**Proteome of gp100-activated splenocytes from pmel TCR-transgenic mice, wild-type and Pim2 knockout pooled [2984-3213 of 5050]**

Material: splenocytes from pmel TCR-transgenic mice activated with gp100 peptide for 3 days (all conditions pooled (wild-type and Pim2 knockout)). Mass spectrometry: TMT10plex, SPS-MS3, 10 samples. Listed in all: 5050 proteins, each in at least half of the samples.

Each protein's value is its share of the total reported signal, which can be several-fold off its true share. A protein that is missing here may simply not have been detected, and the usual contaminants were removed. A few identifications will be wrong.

rank	gene	description	share (ppm)
2984	Rrp1	Ribosomal RNA processing protein 1 homolog A	16
2985	Ambra1	Activating molecule in BECN1-regulated autophagy protein 1	16
2986	Polr1c	DNA-directed RNA polymerases I and III subunit RPAC1	16
2987	Atad2	ATPase family AAA domain-containing protein 2	16
2988	Gpr107	Protein GPR107	16
2989	Pi4kb	Phosphatidylinositol 4-kinase beta	16
2990	Ptpn18	Tyrosine-protein phosphatase non-receptor type 18	16
2991	Cers2	Ceramide synthase 2	16
2992	Nup43	Nucleoporin Nup43	16
2993	Acot13	Acyl-coenzyme A thioesterase 13	16
2994	Setd2	Histone-lysine N-methyltransferase SETD2	16
2995	Prf1	Perforin-1	16
2996	Dicer1	Endoribonuclease Dicer	16
2997	Ehd1	EH domain-containing protein 1	16
2998	Pex19	Peroxisomal biogenesis factor 19	16
2999	Chuk	Inhibitor of nuclear factor kappa-B kinase subunit alpha	16
3000	Pdxk	Pyridoxal kinase	16
3001	Orc3	Origin recognition complex subunit 3	16
3002	Ugp2	UTP--glucose-1-phosphate uridylyltransferase	16
3003	Rin3	Ras and Rab interactor 3	16
3004	Pacsin1	Protein kinase C and casein kinase substrate in neurons protein 1	16
3005	Ngdn	Neuroguidin	16
3006	Gimap6	GTPase IMAP family member 6	16
3007	Orc4	Origin recognition complex subunit 4	16
3008	Becn1	Beclin-1	16
3009	Lrch3	DISP complex protein LRCH3	16
3010	Eri1	3'-5' exoribonuclease 1	16
3011	Akr7a2	Aflatoxin B1 aldehyde reductase member 2	16
3012	Gipc1	PDZ domain-containing protein GIPC1	16
3013	Ttf2	Transcription termination factor 2	16
3014	Mrpl51	Large ribosomal subunit protein mL51	16
3015	Eef1akmt2	EEF1A lysine methyltransferase 2	16
3016	Fis1	Mitochondrial fission 1 protein	16
3017	Gatd1	Glutamine amidotransferase-like class 1 domain-containing protein 1	16
3018	Mrps15	Small ribosomal subunit protein uS15m	16
3019	Gale	UDP-glucose 4-epimerase	16
3020	Slc25a13	Electrogenic aspartate/glutamate antiporter SLC25A13, mitochondrial	16
3021	Map4k2	Mitogen-activated protein kinase kinase kinase kinase 2	16
3022	Cep152	Centrosomal protein of 152 kDa	16
3023	Cog7	Conserved oligomeric Golgi complex subunit 7	16
3024	Ankrd13a	Ankyrin repeat domain-containing protein 13A	16
3025	Nhlrc2	NHL repeat-containing protein 2	16
3026	Isoc2a	Isochorismatase domain-containing protein 2A	16
3027	Dnajb4	DnaJ homolog subfamily B member 4	16
3028	Arhgef7	Rho guanine nucleotide exchange factor 7	16
3029	Rab43	Ras-related protein Rab-43	16
3030	Riox1	Ribosomal oxygenase 1	16
3031	Ptrh2	Peptidyl-tRNA hydrolase 2, mitochondrial	16
3032	Acp6	Lysophosphatidic acid phosphatase type 6	16
3033	Tmed3	Transmembrane emp24 domain-containing protein 3	16
3034	Timeless	Protein timeless homolog	16
3035	Cds2	Phosphatidate cytidylyltransferase 2	16
3036	Cenpe	Centromere-associated protein E	16
3037	Tmem43	Transmembrane protein 43	16
3038	Gcat	2-amino-3-ketobutyrate coenzyme A ligase, mitochondrial	16
3039	Agap2	Arf-GAP with GTPase, ANK repeat and PH domain-containing protein 2	16
3040	Arid1b	AT-rich interactive domain-containing protein 1B	16
3041	Creb1/Atf1	Cyclic AMP-responsive element-binding protein 1	16
3042	Tcf7	Transcription factor 7	16
3043	Tasor	Protein TASOR	16
3044	Bpnt1	3'(2'),5'-bisphosphate nucleotidase 1	16
3045	Snf8	Vacuolar-sorting protein SNF8	16
3046	Cdc123	Translation initiation factor eIF2 assembly protein	15
3047	Fpgs	Folylpolyglutamate synthase, mitochondrial	15
3048	Exoc5	Exocyst complex component 5	15
3049	Rabep1	Rab GTPase-binding effector protein 1	15
3050	Ppp1r9b	Neurabin-2	15
3051	Snx27	Sorting nexin-27	15
3052	Prmt3	Protein arginine N-methyltransferase 3	15
3053	Smg1	Serine/threonine-protein kinase SMG1	15
3054	Taf10	Transcription initiation factor TFIID subunit 10	15
3055	Irgq	Immunity-related GTPase family Q protein	15
3056	Mrpl40	Large ribosomal subunit protein mL40	15
3057	Bcl2l11	Bcl-2-like protein 11	15
3058	Scrib	Protein scribble homolog	15
3059	Hemgn	Hemogen	15
3060	Tapbpl	Tapasin-related protein	15
3061	Haus7	HAUS augmin-like complex subunit 7	15
3062	Irf9	Interferon regulatory factor 9	15
3063	Tubb6	Tubulin beta-6 chain	15
3064	Gfm2	Ribosome-releasing factor 2, mitochondrial	15
3065	Kif5a	Kinesin heavy chain isoform 5A	15
3066	Oxsm	3-oxoacyl-[acyl-carrier-protein] synthase, mitochondrial	15
3067	Med12	Mediator of RNA polymerase II transcription subunit 12	15
3068	Ubxn4	UBX domain-containing protein 4	15
3069	Timm10	Mitochondrial import inner membrane translocase subunit Tim10	15
3070	Wac	WW domain-containing adapter protein with coiled-coil	15
3071	Cpsf4	Cleavage and polyadenylation specificity factor subunit 4	15
3072	Zfr	Zinc finger RNA-binding protein	15
3073	Commd3	COMM domain-containing protein 3	15
3074	Atr	Serine/threonine-protein kinase ATR	15
3075	Cers5	Ceramide synthase 5	15
3076	Arfgap1	ADP-ribosylation factor GTPase-activating protein 1	15
3077	Tssc4	U5 small nuclear ribonucleoprotein TSSC4	15
3078	Dnaja3	DnaJ homolog subfamily A member 3, mitochondrial	15
3079	Mtmr6	Phosphatidylinositol-3,5-bisphosphate 3-phosphatase MTMR6	15
3080	Ints2	Integrator complex subunit 2	15
3081	Lgals9	Galectin-9	15
3082	Crebbp	Histone lysine acetyltransferase CREBBP	15
3083	Taf12	Transcription initiation factor TFIID subunit 12	15
3084	Supv3l1	ATP-dependent RNA helicase SUPV3L1, mitochondrial	15
3085	Vps45	Vacuolar protein sorting-associated protein 45	15
3086	Hacl1	2-hydroxyacyl-CoA lyase 1	15
3087	Golga2	Golgin subfamily A member 2	15
3088	Cdyl2	Chromodomain Y-like protein 2	15
3089	Polr2d	DNA-directed RNA polymerase II subunit RPB4	15
3090	Mrpl58	Large ribosomal subunit protein mL62	15
3091	Galns	N-acetylgalactosamine-6-sulfatase	15
3092	Slamf1	Signaling lymphocytic activation molecule	15
3093	Wdr74	WD repeat-containing protein 74	15
3094	Tpd52	Tumor protein D52	15
3095	Frmd8	FERM domain-containing protein 8	15
3096	Mtmr1	Phosphatidylinositol-3-phosphate phosphatase MTMR1	15
3097	Aaas	Aladin	15
3098	Cog8	Conserved oligomeric Golgi complex subunit 8	15
3099	Spryd4	SPRY domain-containing protein 4	15
3100	Nptn	Neuroplastin	15
3101	Cnpy3	Protein canopy homolog 3	15
3102	Gabarapl1/Gabarap	Gamma-aminobutyric acid receptor-associated protein-like 1	15
3103	Rnf2	E3 ubiquitin-protein ligase RING2	15
3104	Cwc25	Pre-mRNA-splicing factor CWC25 homolog	15
3105	Pqbp1	Polyglutamine-binding protein 1	15
3106	Ramac	RNA guanine-N7 methyltransferase activating subunit	15
3107	Ube2r2	Ubiquitin-conjugating enzyme E2 R2	15
3108	Yju2	Splicing factor YJU2	15
3109	Zcrb1	Zinc finger CCHC-type and RNA-binding motif-containing protein 1	14
3110	Atf7ip	Activating transcription factor 7-interacting protein 1	14
3111	Fth1	Ferritin heavy chain	14
3112	Abcc1	Multidrug resistance-associated protein 1	14
3113	Bst2	Bone marrow stromal antigen 2	14
3114	Cdipt	CDP-diacylglycerol--inositol 3-phosphatidyltransferase	14
3115	Tnip2	TNFAIP3-interacting protein 2	14
3116	Polk	DNA polymerase kappa	14
3117	Slc44a2	Choline transporter-like protein 2	14
3118	Cr1l	Complement component receptor 1-like protein	14
3119	Rpl7l1	Large ribosomal subunit protein uL30-like 1	14
3120	Chlsn	Cholesin	14
3121	Taco1	Translational activator of cytochrome c oxidase 1	14
3122	Pole4	DNA polymerase epsilon subunit 4	14
3123	Txndc9	Thioredoxin domain-containing protein 9	14
3124	Ythdc1	YTH domain-containing protein 1	14
3125	Ercc4	DNA repair endonuclease XPF	14
3126	Peak1	Inactive tyrosine-protein kinase PEAK1	14
3127	Dip2b	Disco-interacting protein 2 homolog B	14
3128	Limd1	LIM domain-containing protein 1	14
3129	Med22	Mediator of RNA polymerase II transcription subunit 22	14
3130	Clns1a	Methylosome subunit pICln	14
3131	Gtf3c5	General transcription factor 3C polypeptide 5	14
3132	Diaph3	Protein diaphanous homolog 3	14
3133	Imp4	U3 small nucleolar ribonucleoprotein protein IMP4	14
3134	Nudcd2	NudC domain-containing protein 2	14
3135	Brd1	Bromodomain-containing protein 1	14
3136	Etv6	Transcription factor ETV6	14
3137	Q9D937	Uncharacterized protein C11orf98 homolog	14
3138	Slmap	Sarcolemmal membrane-associated protein	14
3139	Q3TQI7	Splicing factor C9orf78 homolog	14
3140	Spout1	28S rRNA (uridine-N(3))-methyltransferase	14
3141	Unc13d	Protein unc-13 homolog D	14
3142	Mbp	Myelin basic protein	14
3143	Gadd45gip1	Large ribosomal subunit protein mL64	14
3144	Ap1g2	AP-1 complex subunit gamma-like 2	14
3145	Mettl6	tRNA N(3)-cytidine methyltransferase METTL6	14
3146	Mcl1	Induced myeloid leukemia cell differentiation protein Mcl-1 homolog	14
3147	Ddx55	ATP-dependent RNA helicase DDX55	14
3148	Grk6	G protein-coupled receptor kinase 6	14
3149	Ldb1	LIM domain-binding protein 1	14
3150	Uhrf2	E3 ubiquitin-protein ligase UHRF2	14
3151	Usp38	Ubiquitin carboxyl-terminal hydrolase 38	14
3152	Faah	Fatty-acid amide hydrolase 1	14
3153	Cd27	CD27 antigen	14
3154	Nat2	Arylamine N-acetyltransferase 2	14
3155	Bud13	BUD13 homolog	14
3156	Tpmt	Thiopurine S-methyltransferase	14
3157	Babam1	BRISC and BRCA1-A complex member 1	14
3158	Prkacb	cAMP-dependent protein kinase catalytic subunit beta	14
3159	Ppil3	Peptidyl-prolyl cis-trans isomerase-like 3	14
3160	Ing1	Inhibitor of growth protein 1	14
3161	Rheb	GTP-binding protein Rheb	14
3162	Uap1	UDP-N-acetylhexosamine pyrophosphorylase	14
3163	Chmp2a	Charged multivesicular body protein 2a	14
3164	Med6	Mediator of RNA polymerase II transcription subunit 6	14
3165	Scyl3	Protein-associating with the carboxyl-terminal domain of ezrin	14
3166	Arid2	AT-rich interactive domain-containing protein 2	14
3167	Epn1	Epsin-1	14
3168	Tmco1	Calcium load-activated calcium channel	14
3169	C1galt1	Glycoprotein-N-acetylgalactosamine 3-beta-galactosyltransferase 1	14
3170	Endog	Endonuclease G, mitochondrial	14
3171	Nsd3	Histone-lysine N-methyltransferase NSD3	14
3172	Mettl26	Methyltransferase-like 26	14
3173	Dcaf13	DDB1- and CUL4-associated factor 13	14
3174	Cept1	Choline/ethanolaminephosphotransferase 1	14
3175	Orc2	Origin recognition complex subunit 2	14
3176	Stxbp3	Syntaxin-binding protein 3	14
3177	Marcks	Myristoylated alanine-rich C-kinase substrate	14
3178	Pank2/Pank1	Pantothenate kinase 2, mitochondrial	14
3179	Lsm7/Caskin2	U6 snRNA-associated Sm-like protein LSm7	14
3180	Irak4	Interleukin-1 receptor-associated kinase 4	14
3181	Prkcb	Protein kinase C beta type	14
3182	Snx12	Sorting nexin-12	14
3183	Tnpo2	Transportin-2	14
3184	Rad54l2	Helicase ARIP4	14
3185	Enpp4	Bis(5'-adenosyl)-triphosphatase enpp4	14
3186	Polr1d	DNA-directed RNA polymerases I and III subunit RPAC2	14
3187	Nos2	Nitric oxide synthase, inducible	13
3188	Tubb2b/Tubb2a	Tubulin beta-2B chain	13
3189	Stx8	Syntaxin-8	13
3190	Uqcrfs1	Cytochrome b-c1 complex subunit Rieske, mitochondrial	13
3191	Xpo6	Exportin-6	13
3192	Dera	Deoxyribose-phosphate aldolase	13
3193	Ncoa3	Nuclear receptor coactivator 3	13
3194	Nelfcd	Negative elongation factor D	13
3195	Stub1	E3 ubiquitin-protein ligase CHIP	13
3196	Prorsd1	Prolyl-tRNA synthetase associated domain-containing protein 1	13
3197	Jagn1	Protein jagunal homolog 1	13
3198	Kif20a	Kinesin-like protein KIF20A	13
3199	Smad4	Mothers against decapentaplegic homolog 4	13
3200	Tsr2	Pre-rRNA-processing protein TSR2 homolog	13
3201	Prkd2	Serine/threonine-protein kinase D2	13
3202	Plgrkt	Plasminogen receptor (KT)	13
3203	Pld3	5'-3' exonuclease PLD3	13
3204	Cic	Protein capicua homolog	13
3205	Morc2a	ATPase MORC2A	13
3206	Golga5	Golgin subfamily A member 5	13
3207	Sbf1	Myotubularin-related protein 5	13
3208	Lin7c/Lin7b/Lin7a	Protein lin-7 homolog C	13
3209	Trim24	Transcription intermediary factor 1-alpha	13
3210	Gusb	Beta-glucuronidase	13
3211	Usp34	Ubiquitin carboxyl-terminal hydrolase 34	13
3212	Lrrfip2	Leucine-rich repeat flightless-interacting protein 2	13
3213	Rhof	Rho-related GTP-binding protein RhoF	13